Uncharacterized protein (CANX), Cavia porcellus [H0V0G1]

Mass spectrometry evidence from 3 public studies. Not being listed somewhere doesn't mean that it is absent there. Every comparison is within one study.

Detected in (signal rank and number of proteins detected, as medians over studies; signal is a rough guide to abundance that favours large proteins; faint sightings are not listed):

retina [no. 40 of 6600 (1 study)]
choroid [no. 49 of 6700 (1 study)]
sclera [no. 52 of 6100 (1 study)]
cochlea [no. 490 of 1300 (1 study)]

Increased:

aortic constriction plus isoproterenol heart failure vs sham control — left ventricle free wall of guinea pig hearts — 1.4-fold (n=4)